# Caenorhabditis elegans TRansport of membrane to Cell Surface (trcs-2)

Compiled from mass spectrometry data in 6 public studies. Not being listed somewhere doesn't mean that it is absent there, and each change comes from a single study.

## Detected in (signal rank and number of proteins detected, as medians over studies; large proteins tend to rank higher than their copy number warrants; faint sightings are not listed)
* whole organism | #2500 of 4200 (2 studies, 2000 to 3000)

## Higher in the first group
* whole Caenorhabditis elegans worms; ufd-3 mutant vs wild type: 1.7-fold (n=3)
* whole adult Caenorhabditis elegans worms fed E. coli HT115; adult day 12 vs adult day 2, both control RNAi: 1.5-fold (n=5)

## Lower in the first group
* whole L1 larvae of Caenorhabditis elegans (wild type N2); UV-B (60 mJ/cm2, 6 h) vs mock treatment: 1.8-fold (n=5)

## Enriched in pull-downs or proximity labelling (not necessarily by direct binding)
* streptavidin pull-downs from Caenorhabditis elegans worms; UFD-3 TurboID pull-down vs no TurboID control: quantified only in UFD-3 TurboID (n=3)
* oligo(dT) pull-downs from young adult wild-type Caenorhabditis elegans worms; UV-crosslinked vs non-crosslinked oligo(dT) capture, wild type: quantified only in WT crosslinked (n=2)
* oligo(dT) pull-downs from young adult vhl-1(ok161) mutant Caenorhabditis elegans worms; UV-crosslinked vs non-crosslinked oligo(dT) capture, vhl-1(ok161) mutant: 42-fold (n=2)